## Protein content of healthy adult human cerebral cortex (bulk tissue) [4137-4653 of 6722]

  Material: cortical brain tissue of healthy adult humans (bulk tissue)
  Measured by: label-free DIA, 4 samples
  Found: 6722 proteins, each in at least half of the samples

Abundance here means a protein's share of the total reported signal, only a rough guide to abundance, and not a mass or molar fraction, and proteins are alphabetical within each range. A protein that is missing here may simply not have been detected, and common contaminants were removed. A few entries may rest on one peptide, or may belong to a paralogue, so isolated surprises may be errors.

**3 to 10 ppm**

| gene | protein |
| --- | --- |
| A2ML1 | Alpha-2-macroglobulin-like protein 1 |
| AAAS | Aladin |
| AADAT | Kynurenine/alpha-aminoadipate aminotransferase, mitochondrial |
| ABCA5 | Cholesterol transporter ABCA5 |
| ABCB10 | ATP-binding cassette sub-family B member 10, mitochondrial |
| ABCB6 | ATP-binding cassette sub-family B member 6 |
| ABCF1 | ATP-binding cassette sub-family F member 1 |
| ABI3 | ABI gene family member 3 |
| ACBD3 | Golgi resident protein GCP60 |
| ADGRA1 | Adhesion G protein-coupled receptor A1 |
| ADGRB2 | Adhesion G protein-coupled receptor B2 |
| ADGRB3 | Adhesion G protein-coupled receptor B3 |
| ADSL | Adenylosuccinate lyase |
| AFAP1L2 | Actin filament-associated protein 1-like 2 |
| AGPAT2 | 1-acyl-sn-glycerol-3-phosphate acyltransferase beta |
| AGPAT3 | 1-acyl-sn-glycerol-3-phosphate acyltransferase gamma |
| AKAP1 | A-kinase anchor protein 1, mitochondrial |
| AKAP7 | A-kinase anchor protein 7 isoform gamma |
| ALG11 | GDP-Man:Man(3)GlcNAc(2)-PP-Dol alpha-1,2-mannosyltransferase |
| ALKBH5 | RNA demethylase ALKBH5 |
| AMBP | Protein AMBP |
| ANKRD13A | Ankyrin repeat domain-containing protein 13A |
| ANKRD28 | Serine/threonine-protein phosphatase 6 regulatory ankyrin repeat subunit A |
| ANKRD29 | Ankyrin repeat domain-containing protein 29 |
| ANPEP | Aminopeptidase N |
| ANXA3 | Annexin A3 |
| ANXA4 | Annexin A4 |
| AP3S2 | AP-3 complex subunit sigma-2 |
| APBB1 | Amyloid beta precursor protein binding family B member 1 |
| ARAP1 | Arf-GAP with Rho-GAP domain, ANK repeat and PH domain-containing protein 1 |
| ARB2A | Cotranscriptional regulator ARB2A |
| ARFGAP2 | ADP-ribosylation factor GTPase-activating protein 2 |
| ARFGEF1 | Brefeldin A-inhibited guanine nucleotide-exchange protein 1 |
| ARHGAP21 | Rho GTPase-activating protein 21 |
| ARHGAP32 | Rho GTPase-activating protein 32 |
| ARHGAP44 | Rho GTPase-activating protein 44 |
| ARHGEF12 | Rho guanine nucleotide exchange factor 12 |
| ARL6 | ADP-ribosylation factor-like protein 6 |
| ART3 | Ecto-ADP-ribosyltransferase 3 |
| ASH2L | Set1/Ash2 histone methyltransferase complex subunit ASH2 |
| ASIC1 | Acid-sensing ion channel 1 |
| ATG16L1 | Autophagy-related protein 16-1 |
| ATP5MJ | ATP synthase F(0) complex subunit j, mitochondrial |
| ATPAF1 | ATP synthase mitochondrial F1 complex assembly factor 1 |
| AVEN | Cell death regulator Aven |
| BAALC | Brain and acute leukemia cytoplasmic protein |
| BAG4 | BAG family molecular chaperone regulator 4 |
| BAG5 | BAG family molecular chaperone regulator 5 |
| BAX | Apoptosis regulator BAX |
| BCHE | Cholinesterase |
| BCL2L1 | Bcl-2-like protein 1 |
| BIRC6 | Dual E2 ubiquitin-conjugating enzyme/E3 ubiquitin-protein ligase BIRC6 |
| BLTP2 | Bridge-like lipid transfer protein family member 2 |
| BMERB1 | bMERB domain-containing protein 1 |
| BOLA2 | BolA-like protein 2 |
| BORCS5 | BLOC-1-related complex subunit 5 |
| BRCC3 | Lys-63-specific deubiquitinase BRCC36 |
| BRINP2 | BMP/retinoic acid-inducible neural-specific protein 2 |
| BRINP3 | BMP/retinoic acid-inducible neural-specific protein 3 |
| C15orf40 | UPF0235 protein C15orf40 |
| C18orf32 | UPF0729 protein C18orf32 |
| C1R | Complement C1r subcomponent |
| C2CD2 | C2 domain-containing protein 2 |
| C4BPA | C4b-binding protein alpha chain |
| C9 | Complement component C9 |
| CACNA1E | Voltage-dependent R-type calcium channel subunit alpha-1E |
| CAMK2B | Calcium/calmodulin-dependent protein kinase type II subunit beta |
| CAMK2D | Calcium/calmodulin-dependent protein kinase type II subunit delta |
| CCDC51 | Mitochondrial potassium channel |
| CCDC88A | Girdin |
| CD248 | Endosialin |
| CDK18 | Cyclin-dependent kinase 18 |
| CDK9 | Cyclin-dependent kinase 9 |
| CDR2L | Cerebellar degeneration-related protein 2-like |
| CELSR2 | Cadherin EGF LAG seven-pass G-type receptor 2 |
| CENPV | Centromere protein V |
| CHAMP1 | Chromosome alignment-maintaining phosphoprotein 1 |
| CHI3L1 | Chitinase-3-like protein 1 |
| CHMP2B | Charged multivesicular body protein 2b |
| CHRM4 | Muscarinic acetylcholine receptor M4 |
| CLPTM1L | Lipid scramblase CLPTM1L |
| CNNM3 | Metal transporter CNNM3 |
| CNOT10 | CCR4-NOT transcription complex subunit 10 |
| CNOT2 | CCR4-NOT transcription complex subunit 2 |
| CNOT3 | CCR4-NOT transcription complex subunit 3 |
| CNTN3 | Contactin-3 |
| COA1 | Cytochrome c oxidase assembly factor 1 homolog |
| COG5 | Conserved oligomeric Golgi complex subunit 5 |
| COL14A1 | Collagen alpha-1(XIV) chain |
| COL4A5 | Collagen alpha-5(IV) chain |
| COMMD2 | COMM domain-containing protein 2 |
| COPE | Coatomer subunit epsilon |
| COPS7B | COP9 signalosome complex subunit 7b |
| CRIPT | Cysteine-rich PDZ-binding protein |
| CSMD1 | CUB and sushi domain-containing protein 1 |
| CSNK1G1 | Casein kinase I isoform gamma-1 |
| CSTF3 | Cleavage stimulation factor subunit 3 |
| CTBP2 | C-terminal-binding protein 2 |
| CUEDC1 | CUE domain-containing protein 1 |
| CWC15 | Spliceosome-associated protein CWC15 homolog |
| CYBA | Cytochrome b-245 light chain |
| DAAM1 | Disheveled-associated activator of morphogenesis 1 |
| DCAF7 | DDB1- and CUL4-associated factor 7 |
| DDX18 | ATP-dependent RNA helicase DDX18 |
| DEGS1 | Sphingolipid delta(4)-desaturase DES1 |
| DENND11 | DENN domain-containing protein 11 |
| DEPTOR | DEP domain-containing mTOR-interacting protein |
| DHRS1 | Dehydrogenase/reductase SDR family member 1 |
| DLGAP1 | Disks large-associated protein 1 |
| DNAJB14 | DnaJ homolog subfamily B member 14 |
| DNER | Delta and Notch-like epidermal growth factor-related receptor |
| DOCK3 | Dedicator of cytokinesis protein 3 |
| DPAGT1 | UDP-N-acetylglucosamine--dolichyl-phosphate N-acetylglucosaminephosphotransferase |
| DPY19L3 | Protein C-mannosyl-transferase DPY19L3 |
| DTYMK | Thymidylate kinase |
| DUSP15 | Dual specificity protein phosphatase 15 |
| DYRK1A | Dual specificity tyrosine-phosphorylation-regulated kinase 1A |
| EEF1E1 | Eukaryotic translation elongation factor 1 epsilon-1 |
| EEFSEC | Selenocysteine-specific elongation factor |
| EFNB1 | Ephrin-B1 |
| EHBP1 | EH domain-binding protein 1 |
| EHHADH | Peroxisomal bifunctional enzyme |
| EIF2AK2 | Interferon-induced, double-stranded RNA-activated protein kinase |
| EIF2B5 | Translation initiation factor eIF2B subunit epsilon |
| ELP2 | Elongator complex protein 2 |
| EMC3 | ER membrane protein complex subunit 3 |
| ENDOG | Endonuclease G, mitochondrial |
| ENPEP | Glutamyl aminopeptidase |
| ENPP5 | Ectonucleotide pyrophosphatase/phosphodiesterase family member 5 |
| EPB42 | Protein 4.2 |
| EPHB3 | Ephrin type-B receptor 3 |
| EPS8 | Epidermal growth factor receptor kinase substrate 8 |
| ERC2 | ERC protein 2 |
| ERH | Enhancer of rudimentary homolog |
| EXOSC6 | Exosome complex component MTR3 |
| EXOSC8 | Exosome complex component RRP43 |
| EXTL2 | Exostosin-like 2 |
| EXTL3 | Exostosin-like 3 |
| F8A1 | 40-kDa huntingtin-associated protein |
| FABP6 | Gastrotropin |
| FAM107B | Protein FAM107B |
| FAM114A1 | Protein NOXP20 |
| FAM162B | Protein FAM162B |
| FAM174A | Membrane protein FAM174A |
| FBLN7 | Fibulin-7 |
| FBXO22 | F-box only protein 22 |
| FBXO27 | F-box only protein 27 |
| FBXO41 | F-box only protein 41 |
| FBXO42 | F-box only protein 42 |
| FBXW9 | F-box/WD repeat-containing protein 9 |
| FCGR1A | High affinity immunoglobulin gamma Fc receptor I |
| FCGR2A | Low affinity immunoglobulin gamma Fc region receptor II-a |
| FCHO2 | F-BAR domain only protein 2 |
| FDX1 | Adrenodoxin, mitochondrial |
| FERRY3 | Ferry endosomal RAB5 effector complex subunit 3 |
| FHDC1 | FH2 domain-containing protein 1 |
| FIP1L1 | Pre-mRNA 3'-end-processing factor FIP1 |
| FIS1 | Mitochondrial fission 1 protein |
| FLRT2 | Leucine-rich repeat transmembrane protein FLRT2 |
| FMNL1 | Formin-like protein 1 |
| FNDC3A | Fibronectin type-III domain-containing protein 3A |
| FOCAD | Focadhesin |
| FRMD5 | FERM domain-containing protein 5 |
| FUCA2 | Plasma alpha-L-fucosidase |
| FXN | Frataxin, mitochondrial |
| FXYD1 | Phospholemman |
| GALNS | N-acetylgalactosamine-6-sulfatase |
| GBF1 | Golgi-specific brefeldin A-resistance guanine nucleotide exchange factor 1 |
| GBP1 | Guanylate-binding protein 1 |
| GDPD1 | Lysophospholipase D GDPD1 |
| GFOD1 | Glucose-fructose oxidoreductase domain-containing protein 1 |
| GGCX | Vitamin K-dependent gamma-carboxylase |
| GLDC | Glycine dehydrogenase (decarboxylating), mitochondrial |
| GLMN | Glomulin |
| GLUD2 | Glutamate dehydrogenase 2, mitochondrial |
| GNG2 | Guanine nucleotide-binding protein G(I)/G(S)/G(O) subunit gamma-2 |
| GOLGA3 | Golgin subfamily A member 3 |
| GOLGA5 | Golgin subfamily A member 5 |
| GOLM1 | Golgi membrane protein 1 |
| GOLPH3 | Golgi phosphoprotein 3 |
| GRAMD4 | GRAM domain-containing protein 4 |
| GRIK2 | Glutamate receptor ionotropic, kainate 2 |
| GRIN2B | Glutamate receptor ionotropic, NMDA 2B |
| GSDMA | Gasdermin-A |
| GSDMD | Gasdermin-D |
| GSTK1 | Glutathione S-transferase kappa 1 |
| GSTM5 | Glutathione S-transferase Mu 5 |
| GTF2F2 | General transcription factor IIF subunit 2 |
| H6PD | GDH/6PGL endoplasmic bifunctional protein |
| HAX1 | HCLS1-associated protein X-1 |
| HBG2 | Hemoglobin subunit gamma-2 |
| HGSNAT | Heparan-alpha-glucosaminide N-acetyltransferase |
| HHIP | Hedgehog-interacting protein |
| HK2 | Hexokinase-2 |
| HMBS | Porphobilinogen deaminase |
| HMG20A | High mobility group protein 20A |
| HMGN5 | High mobility group nucleosome-binding domain-containing protein 5 |
| HPR | Haptoglobin-related protein |
| HSPA12B | Heat shock 70 kDa protein 12B |
| ICA1 | Islet cell autoantigen 1 |
| IFI16 | Gamma-interferon-inducible protein 16 |
| IFT25 | Intraflagellar transport protein 25 homolog |
| IGHA2 | Immunoglobulin heavy constant alpha 2 |
| IGLV3-19 | Immunoglobulin lambda variable 3-19 |
| IL16 | Pro-interleukin-16 |
| INPP4B | Inositol polyphosphate 4-phosphatase type II |
| IRF2BPL | Probable E3 ubiquitin-protein ligase IRF2BPL |
| ISOC2 | Isochorismatase domain-containing protein 2 |
| ITPR2 | Inositol 1,4,5-trisphosphate-gated calcium channel ITPR2 |
| IWS1 | Protein IWS1 homolog |
| JCHAIN | Immunoglobulin J chain |
| KANK1 | KN motif and ankyrin repeat domain-containing protein 1 |
| KBTBD2 | Kelch repeat and BTB domain-containing protein 2 |
| KBTBD6 | Kelch repeat and BTB domain-containing protein 6 |
| KCNC3 | Voltage-gated potassium channel KCNC3 |
| KCNJ3 | G protein-activated inward rectifier potassium channel 1 |
| KCNQ2 | Potassium voltage-gated channel subfamily KQT member 2 |
| KCTD1 | BTB/POZ domain-containing protein KCTD1 |
| KCTD4 | BTB/POZ domain-containing protein KCTD4 |
| KDM1A | Lysine-specific histone demethylase 1A |
| KDM5D | Lysine-specific demethylase 5D |
| KHDRBS2 | KH domain-containing, RNA-binding, signal transduction-associated protein 2 |
| KIAA0319L | Dyslexia-associated protein KIAA0319-like protein |
| KIF13B | Kinesin-like protein KIF13B |
| KIF3A | Kinesin-like protein KIF3A |
| KXD1 | KxDL motif-containing protein 1 |
| LAMA4 | Laminin subunit alpha-4 |
| LAMB1 | Laminin subunit beta-1 |
| LGALS8 | Galectin-8 |
| LGI2 | Leucine-rich repeat LGI family member 2 |
| LIMA1 | LIM domain and actin-binding protein 1 |
| LRP1B | Low-density lipoprotein receptor-related protein 1B |
| LRRC4 | Leucine-rich repeat-containing protein 4 |
| LRRC8D | Volume-regulated anion channel subunit LRRC8D |
| LUM | Lumican |
| MAGED2 | Melanoma-associated antigen D2 |
| MAN2B1 | Lysosomal alpha-mannosidase |
| MAP3K19 | Mitogen-activated protein kinase kinase kinase 19 |
| MARCHF5 | E3 ubiquitin-protein ligase MARCHF5 |
| MBNL1 | Muscleblind-like protein 1 |
| MCAT | Malonyl-CoA-acyl carrier protein transacylase, mitochondrial |
| MCOLN1 | Mucolipin-1 |
| MDGA2 | MAM domain-containing glycosylphosphatidylinositol anchor protein 2 |
| MERTK | Tyrosine-protein kinase Mer |
| MFF | Mitochondrial fission factor |
| MFN2 | Mitofusin-2 |
| MICOS10 | MICOS complex subunit MIC10 |
| MIEF1 | Mitochondrial dynamics protein MIEF1 |
| MIOS | GATOR2 complex protein MIOS |
| MIPEP | Mitochondrial intermediate peptidase |
| MNDA | Myeloid cell nuclear differentiation antigen |
| MORF4L1 | Mortality factor 4-like protein 1 |
| MPPED2 | Metallophosphoesterase MPPED2 |
| MPRIP | Myosin phosphatase Rho-interacting protein |
| MPZ | Myelin protein P0 |
| MRE11 | Double-strand break repair protein MRE11 |
| MRGPRF | Mas-related G-protein coupled receptor member F |
| MRPL1 | Large ribosomal subunit protein uL1m |
| MRPL13 | Large ribosomal subunit protein uL13m |
| MRPL2 | Large ribosomal subunit protein uL2m |
| MRPL24 | Large ribosomal subunit protein uL24m |
| MRPL46 | Large ribosomal subunit protein mL46 |
| MRPS25 | Small ribosomal subunit protein mS25 |
| MRPS27 | Small ribosomal subunit protein mS27 |
| MRPS33 | Small ribosomal subunit protein mS33 |
| MRPS35 | Small ribosomal subunit protein mS35 |
| MRPS5 | Small ribosomal subunit protein uS5m |
| MRTO4 | mRNA turnover protein 4 homolog |
| MT-CYB | Cytochrome b |
| MT-ND1 | NADH-ubiquinone oxidoreductase chain 1 |
| MTA1 | Metastasis-associated protein MTA1 |
| MTMR7 | Phosphatidylinositol-3-phosphate phosphatase MTMR7 |
| MTPAP | Poly(A) RNA polymerase, mitochondrial |
| MTRES1 | Mitochondrial transcription rescue factor 1 |
| MTREX | Exosome RNA helicase MTR4 |
| MTSS1 | Protein MTSS 1 |
| MTURN | Maturin |
| MVB12A | Multivesicular body subunit 12A |
| MXRA7 | Matrix-remodeling-associated protein 7 |
| MYCBP2 | E3 ubiquitin-protein ligase MYCBP2 |
| MYH11 | Myosin-11 |
| NAA80 | N-alpha-acetyltransferase 80 |
| NADSYN1 | Glutamine-dependent NAD(+) synthetase |
| NDC80 | Kinetochore protein NDC80 homolog |
| NDUFAF4 | NADH dehydrogenase [ubiquinone] 1 alpha subcomplex assembly factor 4 |
| NGLY1 | Peptide-N(4)-(N-acetyl-beta-glucosaminyl)asparagine amidase |
| NID2 | Nidogen-2 |
| NIPA1 | Magnesium transporter NIPA1 |
| NIPAL3 | NIPA-like protein 3 |
| NKAIN2 | Sodium/potassium-transporting ATPase subunit beta-1-interacting protein 2 |
| NLGN4X | Neuroligin-4, X-linked |
| NME3 | Nucleoside diphosphate kinase 3 |
| NMNAT1 | Nicotinamide/nicotinic acid mononucleotide adenylyltransferase 1 |
| NOTCH1 | Neurogenic locus notch homolog protein 1 |
| NPM2 | Nucleoplasmin-2 |
| NPR2 | Atrial natriuretic peptide receptor 2 |
| NRIP2 | Nuclear receptor-interacting protein 2 |
| NRP2 | Neuropilin-2 |
| NSUN2 | RNA cytosine C(5)-methyltransferase NSUN2 |
| NT5C | 5'(3')-deoxyribonucleotidase, cytosolic type |
| NTNG1 | Netrin-G1 |
| NUDT19 | Acyl-coenzyme A diphosphatase NUDT19 |
| NUP160 | Nuclear pore complex protein Nup160 |
| NUP188 | Nucleoporin NUP188 |
| NUP37 | Nucleoporin Nup37 |
| NUP43 | Nucleoporin Nup43 |
| NUP85 | Nuclear pore complex protein Nup85 |
| NXF1 | Nuclear RNA export factor 1 |
| NXN | Nucleoredoxin |
| OCIAD2 | OCIA domain-containing protein 2 |
| OGN | Mimecan |
| OGT | UDP-N-acetylglucosamine--peptide N-acetylglucosaminyltransferase 110 kDa subunit |
| OPA3 | Optic atrophy 3 protein |
| OTUD6B | Deubiquitinase OTUD6B |
| OVCA2 | Esterase OVCA2 |
| P2RY1 | P2Y purinoceptor 1 |
| PAAF1 | Proteasomal ATPase-associated factor 1 |
| PALD1 | Paladin |
| PANK4 | 4'-phosphopantetheine phosphatase |
| PAXBP1 | PAX3- and PAX7-binding protein 1 |
| PCP4 | Calmodulin regulator protein PCP4 |
| PDCD10 | Programmed cell death protein 10 |
| PDCL | Phosducin-like protein |
| PDCL3 | Phosducin-like protein 3 |
| PDE6D | Retinal rod rhodopsin-sensitive cGMP 3',5'-cyclic phosphodiesterase subunit delta |
| PDS5A | Sister chromatid cohesion protein PDS5 homolog A |
| PELP1 | Proline-, glutamic acid- and leucine-rich protein 1 |
| PEX3 | Peroxisomal biogenesis factor 3 |
| PGM5 | Phosphoglucomutase-like protein 5 |
| PGPEP1 | Pyroglutamyl-peptidase 1 |
| PGS1 | CDP-diacylglycerol--glycerol-3-phosphate 3-phosphatidyltransferase, mitochondrial |
| PHAX | Phosphorylated adapter RNA export protein |
| PHF2 | Lysine-specific demethylase PHF2 |
| PHLDB1 | Pleckstrin homology-like domain family B member 1 |
| PHYH | Phytanoyl-CoA dioxygenase, peroxisomal |
| PIK3C2A | Phosphatidylinositol 4-phosphate 3-kinase C2 domain-containing subunit alpha |
| PIK3CA | Phosphatidylinositol 4,5-bisphosphate 3-kinase catalytic subunit alpha isoform |
| PIK3IP1 | Phosphoinositide-3-kinase-interacting protein 1 |
| PIP5KL1 | Phosphatidylinositol 4-phosphate 5-kinase-like protein 1 |
| PIPOX | Peroxisomal sarcosine oxidase |
| PISD | Phosphatidylserine decarboxylase proenzyme, mitochondrial |
| PLEKHA1 | Pleckstrin homology domain-containing family A member 1 |
| PLEKHO2 | Pleckstrin homology domain-containing family O member 2 |
| PLTP | Phospholipid transfer protein |
| PNN | Pinin |
| PODXL2 | Podocalyxin-like protein 2 |
| POFUT1 | GDP-fucose protein O-fucosyltransferase 1 |
| POFUT2 | GDP-fucose protein O-fucosyltransferase 2 |
| POGLUT3 | Protein O-glucosyltransferase 3 |
| POLDIP2 | Polymerase delta-interacting protein 2 |
| POLR2E | DNA-directed RNA polymerases I, II, and III subunit RPABC1 |
| POMK | Protein O-mannose kinase |
| POP1 | Ribonucleases P/MRP protein subunit POP1 |
| PPIG | Peptidyl-prolyl cis-trans isomerase G |
| PPIL4 | Peptidyl-prolyl cis-trans isomerase-like 4 |
| PPL | Periplakin |
| PPP1R12B | Protein phosphatase 1 regulatory subunit 12B |
| PPP2R2B | Serine/threonine-protein phosphatase 2A 55 kDa regulatory subunit B beta isoform |
| PPP4R2 | Serine/threonine-protein phosphatase 4 regulatory subunit 2 |
| PPP6R1 | Serine/threonine-protein phosphatase 6 regulatory subunit 1 |
| PPP6R3 | Serine/threonine-protein phosphatase 6 regulatory subunit 3 |
| PQBP1 | Polyglutamine-binding protein 1 |
| PRKG1 | cGMP-dependent protein kinase 1 |
| PRMT3 | Protein arginine N-methyltransferase 3 |
| PRPF40A | Pre-mRNA-processing factor 40 homolog A |
| PRR18 | Proline-rich protein 18 |
| PRR7 | Proline-rich protein 7 |
| PRUNE1 | Exopolyphosphatase PRUNE1 |
| PRX | Periaxin |
| PTMA | Prothymosin alpha |
| PTMS | Parathymosin |
| PTPN1 | Tyrosine-protein phosphatase non-receptor type 1 |
| PTPRK | Receptor-type tyrosine-protein phosphatase kappa |
| PTRH2 | Peptidyl-tRNA hydrolase 2, mitochondrial |
| PUS1 | Pseudouridylate synthase 1 homolog |
| PVALB | Parvalbumin alpha |
| PWP1 | Periodic tryptophan protein 1 homolog |
| PXN | Paxillin |
| PYGL | Glycogen phosphorylase, liver form |
| QPCT | Glutaminyl-peptide cyclotransferase |
| QRSL1 | Glutamyl-tRNA(Gln) amidotransferase subunit A, mitochondrial |
| RABGGTB | Geranylgeranyl transferase type-2 subunit beta |
| RAPGEF1 | Rap guanine nucleotide exchange factor 1 |
| RASGRF2 | Ras-specific guanine nucleotide-releasing factor 2 |
| RBFOX1 | RNA binding protein fox-1 homolog 1 |
| RBM15B | Putative RNA-binding protein 15B |
| RBM17 | Splicing factor 45 |
| RBM26 | RNA-binding protein 26 |
| RBM4 | RNA-binding protein 4 |
| RBP7 | Retinoid-binding protein 7 |
| RELL2 | RELT-like protein 2 |
| RFFL | E3 ubiquitin-protein ligase rififylin |
| RGS12 | Regulator of G-protein signaling 12 |
| RGS17 | Regulator of G-protein signaling 17 |
| RNF25 | E3 ubiquitin-protein ligase RNF25 |
| RNF40 | E3 ubiquitin-protein ligase BRE1B |
| ROBO1 | Roundabout homolog 1 |
| RTCA | RNA 3'-terminal phosphate cyclase |
| RTRAF | RNA transcription, translation and transport factor protein |
| RWDD1 | RWD domain-containing protein 1 |
| S100A8 | Protein S100-A8 |
| SARDH | Sarcosine dehydrogenase, mitochondrial |
| SASH3 | SAM and SH3 domain-containing protein 3 |
| SCAMP2 | Secretory carrier-associated membrane protein 2 |
| SCARB1 | Scavenger receptor class B member 1 |
| SCFD2 | Sec1 family domain-containing protein 2 |
| SDC2 | Syndecan-2 |
| SDC3 | Syndecan-3 |
| SDF2 | Stromal cell-derived factor 2 |
| SEC24A | Protein transport protein Sec24A |
| SELENOF | Selenoprotein F |
| SELENOP | Selenoprotein P |
| SEMA6A | Semaphorin-6A |
| SEPHS2 | Selenide, water dikinase 2 |
| SERINC5 | Serine incorporator 5 |
| SERPIND1 | Heparin cofactor 2 |
| SESTD1 | SEC14 domain and spectrin repeat-containing protein 1 |
| SFXN4 | Sideroflexin-4 |
| SGPL1 | Sphingosine-1-phosphate lyase 1 |
| SGPP1 | Sphingosine-1-phosphate phosphatase 1 |
| SGSH | N-sulphoglucosamine sulphohydrolase |
| SHROOM2 | Protein Shroom2 |
| SIDT2 | SID1 transmembrane family member 2 |
| SKIC2 | Superkiller complex protein 2 |
| SLC12A4 | Solute carrier family 12 member 4 |
| SLC22A5 | Organic cation/carnitine transporter 2 |
| SLC25A15 | Mitochondrial ornithine transporter 1 |
| SLC25A19 | Mitochondrial thiamine pyrophosphate carrier |
| SLC33A1 | Acetyl-coenzyme A transporter 1 |
| SLC38A1 | Sodium-coupled neutral amino acid symporter 1 |
| SLC39A14 | Metal cation symporter ZIP14 |
| SLC39A6 | Zinc transporter ZIP6 |
| SLC41A3 | Solute carrier family 41 member 3 |
| SLC43A2 | Large neutral amino acids transporter small subunit 4 |
| SLC52A2 | Solute carrier family 52, riboflavin transporter, member 2 |
| SLCO2B1 | Solute carrier organic anion transporter family member 2B1 |
| SMCHD1 | Structural maintenance of chromosomes flexible hinge domain-containing protein 1 |
| SMIM13 | Small integral membrane protein 13 |
| SMOC1 | SPARC-related modular calcium-binding protein 1 |
| SNRPGP15/SNRPG | Putative small nuclear ribonucleoprotein G-like protein 15 |
| SORBS3 | Vinexin |
| SPAG7 | Sperm-associated antigen 7 |
| SPATA33 | Spermatogenesis-associated protein 33 |
| SPECC1L | Cytospin-A |
| SPINT2 | Kunitz-type protease inhibitor 2 |
| SPNS1 | Protein spinster homolog 1 |
| SPOCK3 | Testican-3 |
| SPRED1 | Sprouty-related, EVH1 domain-containing protein 1 |
| SREK1 | Splicing regulatory glutamine/lysine-rich protein 1 |
| SRP19 | Signal recognition particle 19 kDa protein |
| SRP9 | Signal recognition particle 9 kDa protein |
| SRR | Serine racemase |
| SRSF5 | Serine/arginine-rich splicing factor 5 |
| SSPN | Sarcospan |
| STAG2 | Cohesin subunit SA-2 |
| STON2 | Stonin-2 |
| STX17 | Syntaxin-17 |
| STX18 | Syntaxin-18 |
| STX5 | Syntaxin-5 |
| STXBP2 | Syntaxin-binding protein 2 |
| SUSD2 | Sushi domain-containing protein 2 |
| TACC2 | Transforming acidic coiled-coil-containing protein 2 |
| TARS2 | Threonine--tRNA ligase, mitochondrial |
| TATDN1 | Deoxyribonuclease TATDN1 |
| TBC1D13 | TBC1 domain family member 13 |
| TBC1D15 | TBC1 domain family member 15 |
| TEX2 | Testis-expressed protein 2 |
| THOC2 | THO complex subunit 2 |
| TIA1 | Cytotoxic granule associated RNA binding protein TIA1 |
| TM7SF2 | Delta(14)-sterol reductase TM7SF2 |
| TMC6 | Transmembrane channel-like protein 6 |
| TMEM143 | Transmembrane protein 143 |
| TMEM165 | Putative divalent cation/proton antiporter TMEM165 |
| TMEM181 | Transmembrane protein 181 |
| TMEM214 | Transmembrane protein 214 |
| TMEM230 | Transmembrane protein 230 |
| TMEM68 | DGAT1/2-independent enzyme synthesizing storage lipids |
| TNPO3 | Transportin-3 |
| TNXB | Tenascin-X |
| TRA2A | Transformer-2 protein homolog alpha |
| TRAPPC11 | Trafficking protein particle complex subunit 11 |
| TRAPPC3 | Trafficking protein particle complex subunit 3 |
| TRMT1 | tRNA (guanine(26)-N(2))-dimethyltransferase |
| TSPYL1 | Testis-specific Y-encoded-like protein 1 |
| TSSC4 | U5 small nuclear ribonucleoprotein TSSC4 |
| TTL | Tubulin--tyrosine ligase |
| TUBGCP2 | Gamma-tubulin complex component 2 |
| TYMP | Thymidine phosphorylase |
| UBAP2L | Ubiquitin-associated protein 2-like |
| UBE2Q1 | Ubiquitin-conjugating enzyme E2 Q1 |
| UBL5 | Ubiquitin-like protein 5 |
| UBL7 | Ubiquitin-like protein 7 |
| UBR3 | E3 ubiquitin-protein ligase UBR3 |
| UBTD2 | Ubiquitin domain-containing protein 2 |
| UBXN6 | UBX domain-containing protein 6 |
| UEVLD | Ubiquitin-conjugating enzyme E2 variant 3 |
| UNC5A | Netrin receptor UNC5A |
| URI1 | Unconventional prefoldin RPB5 interactor 1 |
| USP19 | Ubiquitin carboxyl-terminal hydrolase 19 |
| USP25 | Ubiquitin carboxyl-terminal hydrolase 25 |
| USP35 | Ubiquitin carboxyl-terminal hydrolase 35 |
| USP54 | Ubiquitin carboxyl-terminal hydrolase 54 |
| UTRN | Utrophin |
| VKORC1L1 | Vitamin K epoxide reductase complex subunit 1-like protein 1 |
| VSTM2B | V-set and transmembrane domain-containing protein 2B |
| WDR11 | WD repeat-containing protein 11 |
| WDR18 | WD repeat-containing protein 18 |
| WDSUB1 | WD repeat, SAM and U-box domain-containing protein 1 |
| WTAP | Pre-mRNA-splicing regulator WTAP |
| XKR4 | XK-related protein 4 |
| YIF1B | Protein YIF1B |
| YIPF1 | Protein YIPF1 |
| YIPF5 | Protein YIPF5 |
| YOD1 | Ubiquitin thioesterase OTU1 |
| ZC3H14 | Zinc finger CCCH domain-containing protein 14 |
| ZDHHC9 | Palmitoyltransferase ZDHHC9 |
| ZYG11B | Protein zyg-11 homolog B |